COX9 (Cytochrome c oxidase subunit 9, mitochondrial) in Saccharomyces cerevisiae [P07255]

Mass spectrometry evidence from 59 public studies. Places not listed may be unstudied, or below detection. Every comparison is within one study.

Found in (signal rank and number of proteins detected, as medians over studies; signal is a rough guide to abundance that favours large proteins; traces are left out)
cultured cells	rank 970 of 3500 (45 studies, middle half 780 to 1600)
colonies	rank 960 of 2500 (1 study)
meiotic cells	rank 1200 of 2600 (1 study)

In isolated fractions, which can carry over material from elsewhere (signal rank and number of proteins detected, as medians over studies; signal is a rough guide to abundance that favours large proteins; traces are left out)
cultured cells, mitochondria	rank 120 of 2600 (5 studies, 8 to 190)
cultured cells, nucleus	rank 270 of 3300 (1 study)
cultured cells, 3,000 g pellet	rank 440 of 3900 (1 study)
cultured cells, 1,000 g pellet	rank 470 of 3900 (1 study)
cultured cells, insoluble fraction	rank 780 of 3200 (1 study)
cultured cells, 6,000 g pellet	rank 1000 of 4000 (1 study)

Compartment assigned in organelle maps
mitochondrion	yeast cells

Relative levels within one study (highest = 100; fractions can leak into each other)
fractions of cultured cells: ER membranes, Rtn1 immunoisolation 100, carbonate-washed membranes 70, crude membranes 28, whole 16
fractions of cultured cells: 3,000 g pellet 100, 1,000 g pellet 88, 6,000 g pellet 32

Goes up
diploid wine yeast Saccharomyces cerevisiae cultures grown in the glycerol evolution medium (glycerol, phenylalanine, threonine); glycerol-evolved clones vs parental strain, grown in the glycerol evolution medium: 2.9-fold (n=3)
Saccharomyces cerevisiae whole-cell lysates from liquid culture; 48 h vs 24 h of growth, wild type: quantified only in WT 48 h (n=4)
Saccharomyces cerevisiae BY4741 cells; 2 h glycerol at 37°C vs glucose, wild type: 1.6-fold (n=4)
whole cells of Saccharomyces cerevisiae strain BY4741; oleate vs glucose as carbon source: 2.7-fold (n=4)

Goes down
Saccharomyces cerevisiae cells; 37 °C for 60 min vs 25 °C, Hsf1-depleted Msn2/4-deleted cells: 2.3-fold (n=3)
Saccharomyces cerevisiae cells; 2 h recovery vs YPE growth, wild type: 1.8-fold (n=3)
Saccharomyces cerevisiae BY4741 yeast cells; GC7 vs no GC7, both in spe1 deletion under 6 h nitrogen starvation: 2.1-fold (n=4)
Saccharomyces cerevisiae W303-derived yeast cells; pho81 deletion vs wild type, both under phosphate starvation: 1.7-fold (n=3)
whole-cell homogenate of Saccharomyces cerevisiae (strain SSY122) cells grown in SCD medium; 8 mM DTT (2 h) vs untreated: 3.8-fold (n=3)

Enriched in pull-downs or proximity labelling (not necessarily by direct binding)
FTP affinity purifications from Saccharomyces cerevisiae cells; wild-type uS5-FTP pull-down vs FTP alone: quantified only in uS5 wild type (n=4)
Protein A affinity purifications from Saccharomyces cerevisiae mitochondria; Mic60-PA pull-down vs untagged wild-type control: 21-fold (n=4)
streptavidin pull-downs of biotinylated proteins from isolated mitochondria of Saccharomyces cerevisiae; intermembrane space APEX vs no APEX, wild type: 35-fold (n=4)

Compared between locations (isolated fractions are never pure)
Saccharomyces cerevisiae cells expressing Elo3 bait grown in SCD complete medium; Elo3-isolated ER membranes vs whole cell lysate: 7.1-fold higher (n=3)
Saccharomyces cerevisiae cells expressing Rtn1 bait grown in SCD complete medium; Rtn1-isolated ER membranes vs whole cell lysate: 6.3-fold higher (n=3)